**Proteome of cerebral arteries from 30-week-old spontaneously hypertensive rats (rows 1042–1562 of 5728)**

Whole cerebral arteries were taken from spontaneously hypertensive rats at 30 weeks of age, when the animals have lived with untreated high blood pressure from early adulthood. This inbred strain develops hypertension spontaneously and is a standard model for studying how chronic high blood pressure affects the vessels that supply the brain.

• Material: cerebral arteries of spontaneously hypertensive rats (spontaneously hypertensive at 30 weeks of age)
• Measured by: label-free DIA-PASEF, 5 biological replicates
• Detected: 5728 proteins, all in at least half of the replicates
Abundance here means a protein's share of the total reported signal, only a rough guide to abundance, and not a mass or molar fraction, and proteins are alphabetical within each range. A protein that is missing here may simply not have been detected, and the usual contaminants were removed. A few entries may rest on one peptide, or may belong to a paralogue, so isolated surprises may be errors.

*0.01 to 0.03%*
gene_name	protein
AABR07021465.2	
Aars1	Alanine--tRNA ligase, cytoplasmic
Aarsd1	Alanyl-tRNA editing protein Aarsd1
Abca8a	
Abcb7	Iron-sulfur clusters transporter ABCB7, mitochondrial
Abcd3	ATP-binding cassette sub-family D member 3
Abcf2	
Abhd11	
Abhd16a	Phosphatidylserine lipase ABHD16A
Abi2	
AC098459.1	
Acadsb	Short/branched chain specific acyl-CoA dehydrogenase, mitochondrial
Acly	ATP-citrate synthase
Aco1	Cytoplasmic aconitate hydratase
Acot2	Acyl-coenzyme A thioesterase 2, mitochondrial
Acp2	Lysosomal acid phosphatase
Acsf3	
Actr10	
Actr1a	Alpha-centractin
Adam10	Disintegrin and metalloproteinase domain-containing protein 10
Adprs	
Adss	
Afg3l2	
Agl	
Ago2	Protein argonaute-2
Ahsg	Alpha-2-HS-glycoprotein
Aifm1	Apoptosis-inducing factor 1, mitochondrial
Aifm3	
Aimp1	
Ak2	Adenylate kinase 2, mitochondrial
Akap12	A-kinase anchor protein 12
Akap2	A-kinase anchor protein 2
Akap9	
Amt	
Ankfy1	
Ano6	
Ap1g1	
Ap2a1	
Apoh	Beta-2-glycoprotein 1
Apool	
Aqp4	Aquaporin-4
Arcn1	Coatomer subunit delta
Arhgef1	Rho guanine nucleotide exchange factor 1
Arl6ip1	
Armc10	Armadillo repeat-containing protein 10
Arrb1	Beta-arrestin-1
Ass1	Argininosuccinate synthase
Atp13a1	
Atp2b1	Plasma membrane calcium-transporting ATPase 1
Atp6v0d1	
Atp6v1b2	V-type proton ATPase subunit B, brain isoform
Atp6v1h	
Bag3	
Banf1	Barrier-to-autointegration factor
Basp1	Brain acid soluble protein 1
Bckdk	Branched-chain alpha-ketoacid dehydrogenase kinase
Bcs1l	
Bet1	BET1 homolog
Blmh	Bleomycin hydrolase
Bpgm	
Brk1	
Bsg	Basigin
Bst2	Bone marrow stromal antigen 2
C1qbp	Complement component 1 Q subcomponent-binding protein, mitochondrial
Cacna2d1	Voltage-dependent calcium channel subunit alpha-2/delta-1
Cadm3	Cell adhesion molecule 3
Camk2d	Calcium/calmodulin-dependent protein kinase type II subunit delta
Cap2	Adenylyl cyclase-associated protein 2
Capn1	Calpain-1 catalytic subunit
Carhsp1	Calcium-regulated heat stable protein 1
Cast	Calpastatin
Cavin2	Caveolae-associated protein 2
Cct6a	
Cd151	CD151 antigen
Cd163	
Cd38	ADP-ribosyl cyclase/cyclic ADP-ribose hydrolase 1
Cd47	Leukocyte surface antigen CD47
Cdc37	Hsp90 co-chaperone Cdc37
Cdk4	Cyclin-dependent kinase 4
Chid1	Chitinase domain-containing protein 1
Chl1	
Chmp4b	
Cit	Citron rho-interacting kinase
Ckap5	
Clptm1	
Cnbp	CCHC-type zinc finger nucleic acid binding protein
Cndp2	Cytosolic non-specific dipeptidase
Cnih4	
Cnpy3	
Col28a1	
Colec12	Collectin-12
Comt	Catechol O-methyltransferase
Copb2	Coatomer subunit beta'
Cops3	COP9 signalosome complex subunit 3
Cops4	COP9 signalosome complex subunit 4
Cops8	COP9 signalosome complex subunit 8
Cox5a	Cytochrome c oxidase subunit 5A, mitochondrial
Creb3l1	Cyclic AMP-responsive element-binding protein 3-like protein 1
Crkl	Crk-like protein
Crmp1	Dihydropyrimidinase-related protein 1
Crym	Ketimine reductase mu-crystallin
Csad	Cysteine sulfinic acid decarboxylase
Csde1	Cold shock domain-containing protein E1
Cse1l	
Csk	Tyrosine-protein kinase CSK
Csnk2a1	Casein kinase II subunit alpha
Ctbp1	C-terminal-binding protein 1
Cttn	Src substrate cortactin
Cuta	Protein CutA
Cyb5b	Cytochrome b5 type B
Cyb5r1	NADH-cytochrome b5 reductase 1
Cyfip1	
Cyp1b1	Cytochrome P450 1B1
Cyp2d4	Cytochrome P450 2D4
Czib	CXXC motif containing zinc binding protein
Dap	Death-associated protein 1
Dcakd	Dephospho-CoA kinase domain-containing protein
Dctn2	Dynactin subunit 2
Ddb1	DNA damage-binding protein 1
Ddx1	ATP-dependent RNA helicase DDX1
Decr1	2,4-dienoyl-CoA reductase [(3E)-enoyl-CoA-producing], mitochondrial
Dek	Protein DEK
Dguok	
Dhrs1	
Diaph2	
Dnaja1	DnaJ homolog subfamily A member 1
Dnajb6	DnaJ homolog subfamily B member 6
Dpm1	
Dpp4	Dipeptidyl peptidase 4
Drg2	
Dst	
Dstyk	Dual serine/threonine and tyrosine protein kinase
Dtnb	Dystrobrevin beta
Dynlrb1	Dynein light chain roadblock-type 1
Ece1	Endothelin-converting enzyme 1
Ech1	Delta(3,5)-Delta(2,4)-dienoyl-CoA isomerase, mitochondrial
Echdc2	
Edc4	Enhancer of mRNA-decapping protein 4
Eif2s1	Eukaryotic translation initiation factor 2 subunit 1
Eif2s3	Eukaryotic translation initiation factor 2 subunit 3, X-linked
Eif3b	Eukaryotic translation initiation factor 3 subunit B
Eif3c	Eukaryotic translation initiation factor 3 subunit C
Eif3d	Eukaryotic translation initiation factor 3 subunit D
Eif3f	
Eif3h	Eukaryotic translation initiation factor 3 subunit H
Eif3l	
Eif4e	Eukaryotic translation initiation factor 4E
Eif6	Eukaryotic translation initiation factor 6
Elp1	Elongator complex protein 1
Emc1	
Emc4	
Eml1	Echinoderm microtubule-associated protein-like 1
Eng	
ENSRNOG00000068437	
Eps15l1	
Ergic1	
Erp29	Endoplasmic reticulum resident protein 29
Esam	Endothelial cell-selective adhesion molecule
Etf1	Eukaryotic peptide chain release factor subunit 1
Exoc1	
Exoc6b	
Exoc7	Exocyst complex component 7
Fam136a	Protein FAM136A
Farsb	
Fcgrt	IgG receptor FcRn large subunit p51
Fdx2	
Fech	
Fgb	Fibrinogen beta chain
Fgf1	Fibroblast growth factor 1
Fhl2	Four and a half LIM domains protein 2
Fhl3	
Fhl5	Four and a half LIM domains protein 5
Fkbp2	
Fkbp4	Peptidyl-prolyl cis-trans isomerase FKBP4
Fkbp7	
Fkbp8	Peptidyl-prolyl cis-trans isomerase FKBP8
Fkbp9	Peptidyl-prolyl cis-trans isomerase FKBP9
Fn3krp	
Fnta	Protein farnesyltransferase/geranylgeranyltransferase type-1 subunit alpha
Fry	
Fscn1	Fascin
Fstl1	Follistatin-related protein 1
Fundc2	
Fus	
Fzd2	Frizzled-2
G3bp2	
Galnt2	
Gart	
Gbe1	
Gfer	FAD-linked sulfhydryl oxidase ALR
Ggcx	Vitamin K-dependent gamma-carboxylase
Glrx3	Glutaredoxin-3
Glrx5	
Gls	Glutaminase kidney isoform, mitochondrial
Gnb4	Guanine nucleotide-binding protein subunit beta-4
Golim4	Golgi integral membrane protein 4
Gosr2	Golgi SNAP receptor complex member 2
Gpaa1	
Gps1	COP9 signalosome complex subunit 1
Gpx7	
Gpx8	
Grpel1	GrpE protein homolog 1, mitochondrial
Gsr	Glutathione reductase
Gstm1	Glutathione S-transferase Mu 1
Gstm2	Glutathione S-transferase Mu 2
Gstt2	Glutathione S-transferase theta-2
Gstz1	Maleylacetoacetate isomerase
Gucy1a1	Guanylate cyclase soluble subunit alpha-1
Gucy1b1	Guanylate cyclase soluble subunit beta-1
H1-4	Histone H1.4
H1f2	
Hapln1	Hyaluronan and proteoglycan link protein 1
Hax1	HCLS1-associated protein X-1
Hexa	Beta-hexosaminidase subunit alpha
Hexb	Beta-hexosaminidase subunit beta
Hgs	Hepatocyte growth factor-regulated tyrosine kinase substrate
Hint1	Adenosine 5'-monophosphoramidase HINT1
Hk2	Hexokinase-2
Hltf	
Hm13	
Hmox2	Heme oxygenase 2
Hnrnpa1	Heterogeneous nuclear ribonucleoprotein A1
Hnrnpc	Heterogeneous nuclear ribonucleoprotein C
Hnrnpf	Heterogeneous nuclear ribonucleoprotein F
Hnrnpll	
Hnrnpul1	
Hnrnpul2	
Hp1bp3	Heterochromatin protein 1-binding protein 3
Hpcal1	Hippocalcin-like protein 1
Hsd17b12	Very-long-chain 3-oxoacyl-CoA reductase
Hsd17b4	Peroxisomal multifunctional enzyme type 2
Hsdl2	Hydroxysteroid dehydrogenase-like protein 2
Hspa12a	
Hspa12b	
Hspb8	Heat shock protein beta-8
Hsph1	Heat shock protein 105 kDa
Icam2	
Ide	Insulin-degrading enzyme
ifitm3	Interferon-induced transmembrane protein 3
Ikbip	Inhibitor of nuclear factor kappa-B kinase-interacting protein
Ilf3	Interleukin enhancer-binding factor 3
Impa1	Inositol monophosphatase 1
Impdh2	Inosine-5'-monophosphate dehydrogenase 2
Ina	Alpha-internexin
Ipo5	
Isyna1	Inositol-3-phosphate synthase 1
Itfg1	T-cell immunomodulatory protein
Itgb3	Integrin beta-3
Jam3	Junctional adhesion molecule C
Kalrn	Kalirin
Kank1	
Kank4	
Kctd12	
Khdrbs1	KH domain-containing, RNA-binding, signal transduction-associated protein 1
Kif3a	
Kpna4	
Kras	GTPase KRas
Lars1	
Letm1	Mitochondrial proton/calcium exchanger protein
Lgals5	Galectin-5
Lig3	
Lmcd1	
Lnpep	Leucyl-cystinyl aminopeptidase
LOC103692210	
Lpar1	Lysophosphatidic acid receptor 1
Lrrfip1	Leucine-rich repeat flightless-interacting protein 1
Lsm6	
Ltbp4	
Luc7l3	
Lxn	Latexin
Lyrm4	
Manf	Mesencephalic astrocyte-derived neurotrophic factor
Map6	Microtubule-associated protein 6
Mapkapk2	
Marcks	Myristoylated alanine-rich C-kinase substrate
Matr3	Matrin-3
Mcee	
Me1	NADP-dependent malic enzyme
Me3	
Med24	Mediator of RNA polymerase II transcription subunit 24
Mertk	Tyrosine-protein kinase Mer
Mgll	Monoglyceride lipase
Mmgt1	ER membrane protein complex subunit 5
Mmut	
Mogs	Mannosyl-oligosaccharide glucosidase
Mpv17	Mitochondrial inner membrane protein Mpv17
Mrc1	
Mrpl46	Large ribosomal subunit protein mL46
Mrpl58	
Msrb3	
Mtarc2	Mitochondrial amidoxime reducing component 2
Mtch1	
Mthfd1	C-1-tetrahydrofolate synthase, cytoplasmic
Mtor	Serine/threonine-protein kinase mTOR
Mydgf	
Myef2	
Naga	Alpha-N-acetylgalactosaminidase
Nans	
Nbeal1	
Ncoa7	
Ndrg1	Protein NDRG1
Ndufa11	NADH dehydrogenase [ubiquinone] 1 alpha subcomplex subunit 11
Ndufa7	
Ndufab1	
Ndufb11	
Ndufc1	
Ndufs5	
Ndufs8	
Nefh	Neurofilament heavy polypeptide
Nefm	Neurofilament medium polypeptide
Neo1	Neogenin
Nit2	Omega-amidase NIT2
Nln	Neurolysin, mitochondrial
Nmi	
Nmral1	NmrA-like family domain-containing protein 1
Nomo1	
Nos3	Nitric oxide synthase 3
Notch3	Neurogenic locus notch homolog protein 3
Nqo1	NAD(P)H dehydrogenase [quinone] 1
Nsfl1c	NSFL1 cofactor p47
Numa1	
Nup93	Nuclear pore complex protein Nup93
Olfml1	Olfactomedin-like protein 1
P4ha1	Prolyl 4-hydroxylase subunit alpha-1
Pa2g4	Proliferation-associated protein 2G4
Pacsin1	Protein kinase C and casein kinase substrate in neurons protein 1
Paip1	
Pak2	Serine/threonine-protein kinase PAK 2
Pald1	
Pc	Pyruvate carboxylase, mitochondrial
Pcolce	Procollagen C-endopeptidase enhancer 1
Pcp4	Calmodulin regulator protein PCP4
Pcsk1n	ProSAAS
Pdcd10	Programmed cell death protein 10
Pde4dip	Myomegalin
Pde5a	cGMP-specific 3',5'-cyclic phosphodiesterase
Pdp1	[Pyruvate dehydrogenase [acetyl-transferring]]-phosphatase 1, mitochondrial
Pds5b	Sister chromatid cohesion protein PDS5 homolog B
Pelo	Protein pelota homolog
Pepd	Xaa-Pro dipeptidase
Pf4	Platelet factor 4
Pfdn1	
Pfdn2	Prefoldin subunit 2
Pfdn5	
Pfkl	ATP-dependent 6-phosphofructokinase, liver type
Pfn2	Profilin-2
Pgls	6-phosphogluconolactonase
Pgm1	Phosphoglucomutase-1
Pgm2	
Pgrmc2	Membrane-associated progesterone receptor component 2
Phf5a	PHD finger-like domain-containing protein 5A
Picalm	Phosphatidylinositol-binding clathrin assembly protein
Pigs	GPI-anchor transamidase component PIGS
Pithd1	
Plat	Tissue-type plasminogen activator
Plcb4	1-phosphatidylinositol 4,5-bisphosphate phosphodiesterase beta-4
Plgrkt	Plasminogen receptor (KT)
Pln	Phospholamban
Plod2	Procollagen-lysine,2-oxoglutarate 5-dioxygenase 2
Plxnb1	
Pmm2	
Pmpca	Mitochondrial-processing peptidase subunit alpha
Pnpla7	Patatin-like phospholipase domain-containing protein 7
Pofut2	
Poglut1	Protein O-glucosyltransferase 1
Ppa1	
Ppa2	
Ppp1r7	Protein phosphatase 1 regulatory subunit 7
Ppp2r5a	
Ppp2r5b	Serine/threonine-protein phosphatase 2A 56 kDa regulatory subunit beta isoform
Prkra	Interferon-inducible double-stranded RNA-dependent protein kinase activator A
Prodh	
Proz	
Prpf8	
Prrx1	Paired mesoderm homeobox protein 1
Prxl2a	Peroxiredoxin-like 2A
Psma4	Proteasome subunit alpha type-4
Psma5	Proteasome subunit alpha type-5
Psma7	Proteasome subunit alpha type-7
Psmb5	Proteasome subunit beta type-5
Psmc3	26S proteasome regulatory subunit 6A
Psmd12	
Psmd14	
Psmd4	
Psmd6	
Psmd9	26S proteasome non-ATPase regulatory subunit 9
Ptgs1	Prostaglandin G/H synthase 1
Ptk2	Focal adhesion kinase 1
Ptk7	
Ptpa	
Ptpra	Receptor-type tyrosine-protein phosphatase alpha
Pygl	Glycogen phosphorylase, liver form
Qars1	Glutamine--tRNA ligase
Qdpr	Dihydropteridine reductase
Rab1b	Ras-related protein Rab-1B
Rab27a	Ras-related protein Rab-27A
Rab5c	
Rala	Ras-related protein Ral-A
Ralb	Ras-related protein Ral-B
Rbbp7	Histone-binding protein RBBP7
Rbm8a	RNA-binding protein 8A
Rbpms	RNA-binding protein with multiple splicing
Rdx	
Reck	
Rock2	Rho-associated protein kinase 2
Rpl19	Large ribosomal subunit protein eL19
Rpl24	Large ribosomal subunit protein eL24
Rpl27	Large ribosomal subunit protein eL27
Rplp0	Large ribosomal subunit protein uL10
Rplp1	Large ribosomal subunit protein P1
Rps16	Small ribosomal subunit protein uS9
Rps27l	Small ribosomal subunit protein eS27-like
RT1-Aw2	Class I histocompatibility antigen, Non-RT1.A alpha-1 chain
Rtca	
Rusf1	RUS family member 1
S100a11	Protein S100-A11
Sae1	SUMO-activating enzyme subunit 1
Sarnp	SAP domain-containing ribonucleoprotein
Sbds	Ribosome maturation protein SBDS
Scamp1	Secretory carrier-associated membrane protein 1
Scarb2	Lysosome membrane protein 2
Scp2	Sterol carrier protein 2
Sdcbp	Syntenin-1
Sec61b	
Sec62	
Septin4	Septin-4
Serpine2	Glia-derived nexin
Sgce	Epsilon-sarcoglycan
Sh3gl1	Endophilin-A2
Sh3gl2	Endophilin-A1
Sh3glb2	Endophilin-B2
Sirt5	NAD-dependent protein deacylase sirtuin-5, mitochondrial
Slain2	
Slc20a2	Sodium-dependent phosphate transporter 2
Slc27a1	Long-chain fatty acid transport protein 1
Slc27a4	
Slc30a9	
Slc38a3	Sodium-coupled neutral amino acid transporter 3
Slc44a1	Choline transporter-like protein 1
Slirp	
Smc3	Structural maintenance of chromosomes protein 3
Smim20	Small integral membrane protein 20
Smpdl3b	
Snrpd1	
Snx12	
Snx2	
Snx5	Sorting nexin-5
Sort1	Sortilin
Sptb	
Sri	
Srp9	
Srsf4	
Srsf6	Serine/arginine-rich splicing factor 6
Ssb	Lupus La protein homolog
Ssr2	
Stat3	Signal transducer and activator of transcription 3
Stk24	Serine/threonine-protein kinase 24
Strn	Striatin
Strn3	Striatin-3
Stub1	E3 ubiquitin-protein ligase CHIP
Stx12	Syntaxin-12
Stx4	Syntaxin-4
Sumf2	
Suox	Sulfite oxidase, mitochondrial
Susd5	
Syn1	Synapsin-1
Syp	Synaptophysin
Taf15	
Tapbp	
Tars1	Threonine--tRNA ligase 1, cytoplasmic
Tbcb	
Thop1	Thimet oligopeptidase
Thsd4	
Timm13	Mitochondrial import inner membrane translocase subunit Tim13
Timm44	Mitochondrial import inner membrane translocase subunit TIM44
Tiprl	TIP41-like protein
Tln2	
Tm9sf3	
Tmem11	Transmembrane protein 11, mitochondrial
Tmem120a	Transmembrane protein 120A
Tmx1	
Tollip	Toll-interacting protein
Tom1l2	
Tomm40l	Mitochondrial import receptor subunit TOM40B
Tomm70	Mitochondrial import receptor subunit TOM70
Tor1aip1	Torsin-1A-interacting protein 1
Tpp1	Tripeptidyl-peptidase 1
Tppp3	Tubulin polymerization-promoting protein family member 3
Tpr	Nucleoprotein TPR
Trappc3	Trafficking protein particle complex subunit 3
Trappc8	
Trip10	Cdc42-interacting protein 4
Trip6	
Tsnax	Translin-associated protein X
Tspan8	
Tspan9	
Tubb4b	Tubulin beta-4B chain
Tubb6	
Txnrd1	Thioredoxin reductase 1, cytoplasmic
Uaca	
Uba3	NEDD8-activating enzyme E1 catalytic subunit
Ube2j1	
Ube2v2	Ubiquitin-conjugating enzyme E2 variant 2
Ubr1	
Ufc1	Ubiquitin-fold modifier-conjugating enzyme 1
Ufl1	E3 UFM1-protein ligase 1
Unc45a	Protein unc-45 homolog A
Upf2	
Usp14	
Usp5	
Usp7	Ubiquitin carboxyl-terminal hydrolase 7
Vamp8	Vesicle-associated membrane protein 8
Vps26a	Vacuolar protein sorting-associated protein 26A
Vps45	Vacuolar protein sorting-associated protein 45
Vwa8	
Wasl	Actin nucleation-promoting factor WASL
Wdr48	
Xpo1	Exportin-1
Xpo7	
Zc2hc1a	
Znf624l	Zinc finger protein 624 like